**L3HYPDH, Uncharacterized protein, Danio rerio**

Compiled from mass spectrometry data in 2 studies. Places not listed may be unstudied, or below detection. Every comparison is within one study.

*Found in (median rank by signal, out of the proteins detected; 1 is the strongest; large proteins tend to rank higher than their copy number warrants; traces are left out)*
- ventricle [no. 1700 of 5000 (1 study)]
- atrium [no. 2000 of 5300 (1 study)]

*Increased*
- day 14 (stationary phase) vs day 8 (exponential phase) [zebrafish PAC2 embryonic cell line cultured cells]: 1.5× (n=4)
- day 18 (early stationary phase) vs day 7 (mid-exponential phase) [zebrafish PAC2 embryonic cell line cultured cells]: 2× (n=3)